**5-hydroxyisourate hydrolase (Urah), Mus musculus**

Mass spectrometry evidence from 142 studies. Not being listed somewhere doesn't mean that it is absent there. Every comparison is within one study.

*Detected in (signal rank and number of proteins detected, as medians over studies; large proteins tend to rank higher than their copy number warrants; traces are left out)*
hepatocytes  rank 200 of 3900 (5 studies, 100 to 1600)
primary hepatocytes  rank 470 of 4900 (2 studies, 440 to 500)
tear fluid  rank 250 of 1300 (2 studies, 240 to 260)
liver  rank 480 of 4600 (92 studies, middle half 270 to 910)
cornea  rank 340 of 880 (1 study)
paw skin  rank 1100 of 6900 (2 studies, 920 to 1200)
cornea (Mus musculus with Homo sapiens)  rank 380 of 830 (1 study)
skin  rank 700 of 2700 (3 studies, 460 to 1100)
mammary tumor cells  rank 950 of 2800 (2 studies, 690 to 1200)
pancreas  rank 1600 of 7400 (2 studies, 1600 to 1700)
saliva  rank 1000 of 2700 (1 study)
forepaw  rank 1600 of 3500 (1 study)
liver-recruited macrophages  rank 2100 of 4600 (1 study)
submandibular gland  rank 1900 of 3600 (1 study)
colon (Mus musculus with Citrobacter rodentium)  rank 2200 of 4700 (1 study)
Paneth cells  rank 2200 of 4600 (1 study)
Paneth cells (Mus musculus with Salmonella enterica)  rank 2300 of 4600 (1 study)
sublingual gland  rank 2100 of 3900 (1 study)
back skin  rank 2200 of 3600 (1 study)
colon  rank 3500 of 8800 (3 studies, 3000 to 4200)
hepatoma cells  rank 3800 of 8600 (1 study)
intestinal epithelial cells  rank 3500 of 7300 (1 study)
alveolar type 2 cells  rank 2600 of 3700 (1 study)
lung  rank 3800 of 7900 (3 studies, 3200 to 5300)
large intestine  rank 3900 of 7300 (1 study)
glomerulus  rank 4000 of 7400 (2 studies, 2200 to 5800)
jejunum  rank 4300 of 7600 (2 studies, 1800 to 6900)
small intestine  rank 4300 of 6900 (1 study)
stomach  rank 4700 of 8000 (2 studies, 4100 to 5300)
Hepa 1-6 cells  rank 4700 of 7800 (1 study)
thymus  rank 5300 of 8000 (1 study)
intestine  rank 5400 of 8000 (1 study)

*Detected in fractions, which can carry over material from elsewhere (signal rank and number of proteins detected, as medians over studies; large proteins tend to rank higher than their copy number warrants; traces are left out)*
liver, nuclear extract  rank 270 of 6500 (1 study)
liver, mitochondria  rank 200 of 1600 (7 studies, 86 to 280)
liver, membranes  rank 420 of 3500 (1 study)
liver, cytoplasm  rank 660 of 6600 (1 study)
primary hepatocytes, insoluble fraction  rank 410 of 2200 (1 study)
liver, extracellular matrix  rank 760 of 2800 (1 study)

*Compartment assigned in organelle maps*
cytoplasm  liver

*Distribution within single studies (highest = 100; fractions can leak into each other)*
liver 100, kidney 3, brain 2
liver 100, brain 8, kidney 7
liver 100, large intestine 3, kidney 2, lung 1
paw skin 100

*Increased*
24 h starvation vs untreated [cultured Kras-driven mouse cancer cells (PMXS vector control line)]: 1.3-fold (n=3)
wild-type C. rodentium-attached cells (6 dpi) vs uninfected [EpCAM+ colonic epithelial cells sorted from distal colon of C57BL/6 mice]: 1.6-fold (n=3)
CRM12 C. rodentium-attached cells (6 dpi) vs uninfected [EpCAM+ colonic epithelial cells sorted from distal colon of C57BL/6 mice]: 1.5-fold (n=3)
day 3 vs day 0 of reprogramming, wild-type [mouse embryonic fibroblasts and early iPSC colonies during reprogramming with Yamanaka factors]: quantified only in WT day 3 (n=3)
RDEB vs wild type, 3-4 weeks old [forepaws of mice]: 3.7-fold (n=3)
NPLC0393 vs no NPLC0393, both with CCl4 [liver of male C57BL/6 mice]: 1.4-fold (n=3)
4 weeks vs 1 week of age [liver of C57BL/6J mice]: 2.2-fold (n=10)
lanifibranor (30 mg/kg, 21 days) vs vehicle [liver of female Lal-/- (lysosomal acid lipase-deficient) mice]: 2.5-fold (n=4)
24 h 2D culture of primary hepatocytes vs whole liver [primary hepatocytes isolated from liver of adult male C57BL/6NTac mice and 2D-cultured vs liver of adult male C57BL/6NTac mice]: 1.7-fold (n=8)
imiquimod with vehicle gel vs vehicle gel only [back skin of adult mice]: 5.4-fold (n=6)
corneal abrasion (18 h) vs basal, in Pax6+/+ mice [tears of adult female mice]: 1.7-fold (n=5)

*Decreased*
C. rodentium-attached vs non-attached cells, CRM12 infection at 6 dpi [EpCAM+ colonic epithelial cells sorted from distal colon of C57BL/6 mice]: 1.4-fold (n=3)
CYLD-deficient vs wild-type, day 3 of reprogramming [mouse embryonic fibroblasts and early iPSC colonies during reprogramming with Yamanaka factors]: 2.9-fold (n=3)
CYLD-deficient vs wild-type, day 4 of reprogramming [mouse embryonic fibroblasts and early iPSC colonies during reprogramming with Yamanaka factors]: 4-fold (n=3)
48 h vs 0 h [mouse embryonic stem cell-derived gastruloids]: quantified only in 0 h (n=3)
72 h vs 0 h [mouse embryonic stem cell-derived gastruloids]: quantified only in 0 h (n=3)
96 h vs 0 h [mouse embryonic stem cell-derived gastruloids]: quantified only in 0 h (n=3)
120 h vs 0 h [mouse embryonic stem cell-derived gastruloids]: quantified only in 0 h (n=3)
6-AN/Cys@ZIF-8 (24 h) vs untreated [mouse Hepa1-6 hepatoma cells]: 1.6-fold (n=4)
DEN-induced tumor vs saline-treated liver [mitochondria isolated from liver of adult C3H/HeJ mice]: 2.7-fold (n=8)
CCl4 vs olive oil control [liver of male C57BL/6 mice]: 1.6-fold (n=3)
MYC-driven hepatocellular carcinoma (MYC on) vs normal liver (MYC off) [liver of LAP-tTA/tetO-MYC mice]: 4.1-fold (n=9)
NRF1 knockout vs control [liver of adult C57BL/6 mice]: 1.7-fold (n=12)
liver-specific Lonp1 knockout vs wild type [liver of mice]: 2.3-fold (n=3)
cerulein-induced acute pancreatitis vs sham [pancreas of mice]: 1.6-fold (n=6)
zileuton vs vehicle gel, both with imiquimod [back skin of adult mice]: 1.7-fold (n=6)

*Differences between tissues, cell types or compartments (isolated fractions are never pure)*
MoVes vs large EVs [extracellular vesicles from mouse 4T1 breast cancer cells]: 5.4-fold lower (n=3)
kidney vs liver, ZT4 [Mus musculus nuclear extract]: 100-fold lower (n=3)
liver vs brain [Mus musculus]: 42-fold higher (n=2)
liver vs brain [Mus musculus]: 12-fold higher (n=2)
lung vs liver [Mus musculus membranes]: quantified only in Liver untreated (n=3)
lung vs liver, ZT7 [Mus musculus nuclear extract]: 83-fold lower (n=3)
lung vs liver, ZT10 [Mus musculus nuclear extract]: 270-fold lower (n=3)